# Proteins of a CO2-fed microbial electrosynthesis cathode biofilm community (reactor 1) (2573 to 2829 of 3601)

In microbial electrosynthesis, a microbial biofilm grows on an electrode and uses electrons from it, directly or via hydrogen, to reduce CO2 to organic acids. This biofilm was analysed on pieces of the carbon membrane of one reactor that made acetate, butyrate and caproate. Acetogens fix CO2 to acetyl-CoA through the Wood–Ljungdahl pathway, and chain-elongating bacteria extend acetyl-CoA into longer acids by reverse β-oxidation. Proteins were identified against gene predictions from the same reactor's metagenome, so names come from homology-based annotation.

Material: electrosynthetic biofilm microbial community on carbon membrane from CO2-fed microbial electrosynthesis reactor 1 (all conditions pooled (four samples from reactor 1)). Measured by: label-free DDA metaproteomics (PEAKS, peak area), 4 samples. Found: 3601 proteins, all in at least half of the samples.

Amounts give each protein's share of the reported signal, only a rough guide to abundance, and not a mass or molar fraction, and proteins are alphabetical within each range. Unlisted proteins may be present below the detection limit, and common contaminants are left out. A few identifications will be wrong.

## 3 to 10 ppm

| id | name |
| --- | --- |
| AGIHAKBB_00147 | hypothetical protein |
| AGIHAKBB_00319 | hypothetical protein |
| AGIHAKBB_00850 | DNA gyrase subunit A |
| AGIHAKBB_01462 | 30S ribosomal protein S4 |
| AGIHAKBB_01706 | Gamma-glutamyl phosphate reductase |
| AGIHAKBB_01858 | hypothetical protein |
| AGIHAKBB_01907 | NAD(P) transhydrogenase subunit beta |
| AGIHAKBB_02076 | Protein RecA |
| AGIHAKBB_02498 | Elongation factor G |
| AGIHAKBB_02617 | hypothetical protein |
| AGIHAKBB_02985 | Pyruvate phosphate dikinase |
| AGIHAKBB_03646 | ATP synthase subunit beta |
| AGIHAKBB_04540 | Lactate racemase |
| AGIHAKBB_04941 | putative galactarate transporter |
| AGIHAKBB_05264 | Carboxynorspermidine synthase |
| AGIHAKBB_06065 | 30S ribosomal protein S8 |
| AGIHAKBB_06084 | 30S ribosomal protein S9 |
| AGIHAKBB_06127 | NADH oxidase |
| AGIHAKBB_06736 | L-lactate dehydrogenase |
| AGIHAKBB_07339 | hypothetical protein |
| AGIHAKBB_07965 | Transcription termination factor Rho |
| AGIHAKBB_101255 | hypothetical protein |
| AGIHAKBB_103774 | Fumarate hydratase class I aerobic |
| AGIHAKBB_103778 | Bacterial non-heme ferritin |
| AGIHAKBB_103976 | Acyl carrier protein |
| AGIHAKBB_106289 | Enolase |
| AGIHAKBB_107022 | Multiple sugar-binding periplasmic receptor ChvE |
| AGIHAKBB_107159 | Pyruvate:ferredoxin oxidoreductase |
| AGIHAKBB_107374 | Putative K(+)-stimulated pyrophosphate-energized sodium pump |
| AGIHAKBB_107678 | hypothetical protein |
| AGIHAKBB_108177 | Rubrerythrin |
| AGIHAKBB_108228 | 2-amino-3-ketobutyrate coenzyme A ligase |
| AGIHAKBB_108427 | hypothetical protein |
| AGIHAKBB_109349 | Cytosol non-specific dipeptidase |
| AGIHAKBB_109924 | 1-pyrroline-5-carboxylate dehydrogenase 1 |
| AGIHAKBB_110342 | Multiple sugar-binding periplasmic receptor ChvE |
| AGIHAKBB_110878 | Flavohemoprotein |
| AGIHAKBB_113535 | 4-hydroxy-tetrahydrodipicolinate reductase |
| AGIHAKBB_113697 | Anaerobic nitric oxide reductase flavorubredoxin |
| AGIHAKBB_115207 | Ribonuclease |
| AGIHAKBB_115277 | Rubrerythrin |
| AGIHAKBB_115846 | hypothetical protein |
| AGIHAKBB_118451 | putative oxidoreductase UxuB |
| AGIHAKBB_119647 | hypothetical protein |
| AGIHAKBB_12697 | Protein translocase subunit SecD |
| AGIHAKBB_12773 | hypothetical protein |
| AGIHAKBB_15253 | TonB-dependent receptor SusC |
| AGIHAKBB_17392 | Aspartokinase |
| AGIHAKBB_17560 | hypothetical protein |
| AGIHAKBB_17635 | hypothetical protein |
| AGIHAKBB_17692 | Acryloyl-CoA reductase electron transfer subunit gamma |
| AGIHAKBB_17768 | DNA-directed RNA polymerase subunit beta |
| AGIHAKBB_17871 | hypothetical protein |
| AGIHAKBB_18690 | Aldose 1-epimerase |
| AGIHAKBB_18697 | hypothetical protein |
| AGIHAKBB_19144 | hypothetical protein |
| AGIHAKBB_19495 | DegV domain-containing protein |
| AGIHAKBB_20055 | hypothetical protein |
| AGIHAKBB_20171 | hypothetical protein |
| AGIHAKBB_21444 | Dipeptidyl carboxypeptidase |
| AGIHAKBB_23158 | 3 4-dihydroxy-2-butanone 4-phosphate synthase |
| AGIHAKBB_23168 | Arsenical pump-driving ATPase |
| AGIHAKBB_23327 | ATP-dependent zinc metalloprotease FtsH |
| AGIHAKBB_23352 | hypothetical protein |
| AGIHAKBB_23494 | putative nicotinate-nucleotide pyrophosphorylase [carboxylating] |
| AGIHAKBB_23529 | hypothetical protein |
| AGIHAKBB_24101 | hypothetical protein |
| AGIHAKBB_25293 | Arginine-binding extracellular protein ArtP |
| AGIHAKBB_28078 | Nitric oxide reductase |
| AGIHAKBB_28114 | Acetylornithine aminotransferase |
| AGIHAKBB_28188 | Homoserine dehydrogenase |
| AGIHAKBB_28198 | Coenzyme A biosynthesis bifunctional protein CoaBC |
| AGIHAKBB_28200 | Ribonuclease J |
| AGIHAKBB_28268 | hypothetical protein |
| AGIHAKBB_28565 | Orotate phosphoribosyltransferase |
| AGIHAKBB_28575 | hypothetical protein |
| AGIHAKBB_29477 | hypothetical protein |
| AGIHAKBB_29747 | Quinol oxidase subunit 1 |
| AGIHAKBB_31289 | Putative ABC transporter substrate-binding protein YesO |
| AGIHAKBB_33432 | NAD-specific glutamate dehydrogenase |
| AGIHAKBB_35188 | Rubrerythrin-1 |
| AGIHAKBB_35669 | hypothetical protein |
| AGIHAKBB_36223 | hypothetical protein |
| AGIHAKBB_36253 | Alanine dehydrogenase |
| AGIHAKBB_36516 | Acryloyl-CoA reductase electron transfer subunit gamma |
| AGIHAKBB_37071 | Translation initiation factor IF-2 |
| AGIHAKBB_37263 | Elongation factor P |
| AGIHAKBB_39551 | hypothetical protein |
| AGIHAKBB_39829 | Fumarate hydratase class I aerobic |
| AGIHAKBB_40180 | hypothetical protein |
| AGIHAKBB_40838 | Chaperone protein DnaK |
| AGIHAKBB_41308 | hypothetical protein |
| AGIHAKBB_41581 | hypothetical protein |
| AGIHAKBB_41769 | 50S ribosomal protein L1 |
| AGIHAKBB_41795 | Protein RecA |
| AGIHAKBB_41952 | Glucosamine-6-phosphate deaminase |
| AGIHAKBB_45461 | ATP synthase gamma chain |
| AGIHAKBB_48584 | Butyryl-CoA:acetate CoA-transferase |
| AGIHAKBB_51936 | TonB-dependent receptor P3 |
| AGIHAKBB_53506 | Ribose-phosphate pyrophosphokinase |
| AGIHAKBB_54713 | DNA-binding protein HU |
| AGIHAKBB_55033 | Pyrophosphate--fructose 6-phosphate 1-phosphotransferase |
| AGIHAKBB_56582 | Fumarate hydratase class I aerobic |
| AGIHAKBB_57681 | D-galactose-binding periplasmic protein |
| AGIHAKBB_59474 | Nicotinate dehydrogenase large molybdopterin subunit |
| AGIHAKBB_59690 | 50S ribosomal protein L1 |
| AGIHAKBB_63384 | RNA polymerase sigma factor SigA |
| AGIHAKBB_63465 | hypothetical protein |
| AGIHAKBB_63472 | hypothetical protein |
| AGIHAKBB_64305 | Ribulokinase |
| AGIHAKBB_64983 | Exopolyphosphatase 2 |
| AGIHAKBB_65042 | dTDP-4-dehydrorhamnose 3 5-epimerase |
| AGIHAKBB_65073 | hypothetical protein |
| AGIHAKBB_65196 | Petrobactin-binding protein YclQ |
| AGIHAKBB_65362 | hypothetical protein |
| AGIHAKBB_65384 | CTP synthase |
| AGIHAKBB_65865 | Ribulose-phosphate 3-epimerase |
| AGIHAKBB_67249 | Glycerol dehydrogenase |
| AGIHAKBB_67260 | Acyl-CoA dehydrogenase short-chain specific |
| AGIHAKBB_67589 | hypothetical protein |
| AGIHAKBB_67811 | Pur operon repressor |
| AGIHAKBB_68363 | hypothetical protein |
| AGIHAKBB_68491 | hypothetical protein |
| AGIHAKBB_68742 | hypothetical protein |
| AGIHAKBB_68798 | Anaerobic sulfite reductase subunit C |
| AGIHAKBB_69334 | 3-oxoacyl-[acyl-carrier-protein] synthase 3 protein 1 |
| AGIHAKBB_69335 | NADH:quinone reductase |
| AGIHAKBB_69677 | Hydroxyacylglutathione hydrolase GloC |
| AGIHAKBB_69722 | Farnesyl diphosphate synthase |
| AGIHAKBB_69874 | Dihydroorotase |
| AGIHAKBB_69947 | Phospho-2-dehydro-3-deoxyheptonate aldolase |
| AGIHAKBB_78654 | Alanine dehydrogenase |
| AGIHAKBB_78656 | Cytochrome bd ubiquinol oxidase subunit 1 |
| AGIHAKBB_81999 | O-acetyl-L-homoserine sulfhydrylase |
| AGIHAKBB_82321 | 2 3-diketo-L-gulonate-binding periplasmic protein YiaO |
| AGIHAKBB_82576 | hypothetical protein |
| AGIHAKBB_84815 | Stage V sporulation protein T |
| AGIHAKBB_87573 | Acetylornithine aminotransferase |
| AGIHAKBB_88157 | Desulfoferrodoxin |
| AGIHAKBB_89510 | hypothetical protein |
| AGIHAKBB_89798 | Proline racemase |
| AGIHAKBB_92807 | hypothetical protein |
| AGIHAKBB_92836 | 2-oxoglutarate oxidoreductase subunit KorA |
| AGIHAKBB_93936 | hypothetical protein |
| AGIHAKBB_96149 | Single-stranded DNA-binding protein |
| AGIHAKBB_96243 | (R)-phenyllactyl-CoA dehydratase beta subunit |
| AGIHAKBB_96581 | Bifunctional purine biosynthesis protein PurH |
| AGIHAKBB_97750 | Enolase |
| AGIHAKBB_98699 | Translation initiation factor IF-2 |
| AGIHAKBB_99381 | hypothetical protein |
| AGIHAKBB_99873 | Elongation factor Tu 1 |

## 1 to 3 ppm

| id | protein |
| --- | --- |
| AGIHAKBB_00932 | Putative deoxyribonuclease RhsC |
| AGIHAKBB_01004 | 2-hydroxy-1 4-benzoquinone reductase |
| AGIHAKBB_01069 | Inositol 2-dehydrogenase/D-chiro-inositol 3-dehydrogenase |
| AGIHAKBB_02608 | Aspartate carbamoyltransferase |
| AGIHAKBB_02713 | hypothetical protein |
| AGIHAKBB_04392 | hypothetical protein |
| AGIHAKBB_04594 | hypothetical protein |
| AGIHAKBB_04657 | hypothetical protein |
| AGIHAKBB_04814 | hypothetical protein |
| AGIHAKBB_05146 | hypothetical protein |
| AGIHAKBB_06517 | hypothetical protein |
| AGIHAKBB_08270 | Elongation factor G |
| AGIHAKBB_10117 | Ribose-phosphate pyrophosphokinase |
| AGIHAKBB_102585 | Dihydrolipoyl dehydrogenase |
| AGIHAKBB_102874 | hypothetical protein |
| AGIHAKBB_105077 | hypothetical protein |
| AGIHAKBB_105547 | Nicotinate phosphoribosyltransferase pncB2 |
| AGIHAKBB_105734 | hypothetical protein |
| AGIHAKBB_107321 | TonB-dependent receptor P3 |
| AGIHAKBB_111948 | hypothetical protein |
| AGIHAKBB_112134 | Fumarate reductase flavoprotein subunit |
| AGIHAKBB_113073 | Glucokinase |
| AGIHAKBB_113502 | Phosphoglucomutase |
| AGIHAKBB_116605 | Fructose-bisphosphate aldolase |
| AGIHAKBB_118984 | Monomeric sarcosine oxidase |
| AGIHAKBB_12018 | Fumarate reductase flavoprotein subunit |
| AGIHAKBB_13682 | ATP-dependent zinc metalloprotease FtsH |
| AGIHAKBB_17393 | hypothetical protein |
| AGIHAKBB_17529 | GMP synthase [glutamine-hydrolyzing] |
| AGIHAKBB_17531 | Dihydrolipoyl dehydrogenase |
| AGIHAKBB_17550 | hypothetical protein |
| AGIHAKBB_17565 | Phosphocarrier protein HPr |
| AGIHAKBB_18616 | Inositol 2-dehydrogenase/D-chiro-inositol 3-dehydrogenase |
| AGIHAKBB_19491 | Alkyl hydroperoxide reductase C |
| AGIHAKBB_19688 | mupirocin-resistant isoleucine--tRNA ligase MupA |
| AGIHAKBB_20050 | hypothetical protein |
| AGIHAKBB_20347 | Phosphate acetyltransferase |
| AGIHAKBB_22822 | Carboxynorspermidine synthase |
| AGIHAKBB_23018 | Fructose-bisphosphate aldolase |
| AGIHAKBB_23268 | Beta-carbonic anhydrase 1 |
| AGIHAKBB_23310 | 2 3-bisphosphoglycerate-independent phosphoglycerate mutase |
| AGIHAKBB_23389 | Energy-coupling factor transporter ATP-binding protein EcfA3 |
| AGIHAKBB_23410 | Phosphate-binding protein PstS 1 |
| AGIHAKBB_23575 | hypothetical protein |
| AGIHAKBB_23591 | hypothetical protein |
| AGIHAKBB_23757 | hypothetical protein |
| AGIHAKBB_24030 | hypothetical protein |
| AGIHAKBB_24115 | hypothetical protein |
| AGIHAKBB_24151 | hypothetical protein |
| AGIHAKBB_24211 | Carbamoyl dehydratase HypE |
| AGIHAKBB_26051 | Outer membrane protein |
| AGIHAKBB_26423 | Fumarate reductase flavoprotein subunit |
| AGIHAKBB_28109 | hypothetical protein |
| AGIHAKBB_28557 | hypothetical protein |
| AGIHAKBB_30074 | 1-pyrroline-5-carboxylate dehydrogenase 2 |
| AGIHAKBB_30503 | hypothetical protein |
| AGIHAKBB_31127 | Glycine cleavage system H protein |
| AGIHAKBB_32554 | Pyruvate phosphate dikinase |
| AGIHAKBB_35426 | Aspartate--tRNA(Asp/Asn) ligase |
| AGIHAKBB_37414 | Flagellin |
| AGIHAKBB_40410 | hypothetical protein |
| AGIHAKBB_41458 | 2-oxoglutarate oxidoreductase subunit KorA |
| AGIHAKBB_44673 | hypothetical protein |
| AGIHAKBB_45984 | Tryptophan synthase beta chain |
| AGIHAKBB_50217 | 10 kDa chaperonin 3 |
| AGIHAKBB_51901 | hypothetical protein |
| AGIHAKBB_52971 | Chaperone protein DnaK |
| AGIHAKBB_54302 | Leucine--tRNA ligase |
| AGIHAKBB_54780 | Oligopeptide transport ATP-binding protein OppF |
| AGIHAKBB_56313 | Tol-Pal system protein TolQ |
| AGIHAKBB_57107 | hypothetical protein |
| AGIHAKBB_62724 | NADH dehydrogenase-like protein |
| AGIHAKBB_62831 | hypothetical protein |
| AGIHAKBB_63011 | 2 3-dimethylmalate dehydratase large subunit |
| AGIHAKBB_63208 | Diaminopimelate decarboxylase |
| AGIHAKBB_63406 | Protein RecA |
| AGIHAKBB_64409 | Aspartate-semialdehyde dehydrogenase |
| AGIHAKBB_64684 | hypothetical protein |
| AGIHAKBB_64735 | ATP-dependent Clp protease proteolytic subunit |
| AGIHAKBB_64996 | UDP-N-acetylmuramate--L-alanine ligase |
| AGIHAKBB_65006 | Rubrerythrin |
| AGIHAKBB_65059 | Lysine--tRNA ligase |
| AGIHAKBB_65407 | Nicotinate phosphoribosyltransferase |
| AGIHAKBB_67575 | High-affinity branched-chain amino acid transport ATP-binding protein LivF |
| AGIHAKBB_67580 | Leucine- isoleucine- valine- threonine- and alanine-binding protein |
| AGIHAKBB_68025 | Lysine--tRNA ligase |
| AGIHAKBB_68086 | DNA-directed RNA polymerase subunit beta' |
| AGIHAKBB_68092 | 30S ribosomal protein S10 |
| AGIHAKBB_68761 | hypothetical protein |
| AGIHAKBB_68821 | hypothetical protein |
| AGIHAKBB_69911 | Glyoxylate/hydroxypyruvate reductase B |
| AGIHAKBB_69925 | Caffeyl-CoA reductase-Etf complex subunit CarE |
| AGIHAKBB_75942 | Inositol 2-dehydrogenase/D-chiro-inositol 3-dehydrogenase |
| AGIHAKBB_79258 | Ethanolamine utilization protein EutD |
| AGIHAKBB_82328 | hypothetical protein |
| AGIHAKBB_82418 | hypothetical protein |
| AGIHAKBB_84936 | Single-stranded DNA-binding protein A |
| AGIHAKBB_87283 | Carboxynorspermidine synthase |
| AGIHAKBB_89335 | 2 3-dimethylmalate dehydratase small subunit |
| AGIHAKBB_89979 | FKBP-type 22 kDa peptidyl-prolyl cis-trans isomerase |
| AGIHAKBB_93938 | TonB-dependent receptor SusC |
| AGIHAKBB_94630 | Tol-Pal system protein TolQ |
| AGIHAKBB_94661 | 10 kDa chaperonin |
| AGIHAKBB_95360 | hypothetical protein |
| AGIHAKBB_96002 | Glutaconyl-CoA decarboxylase subunit alpha |
| AGIHAKBB_98323 | Fumarate reductase flavoprotein subunit |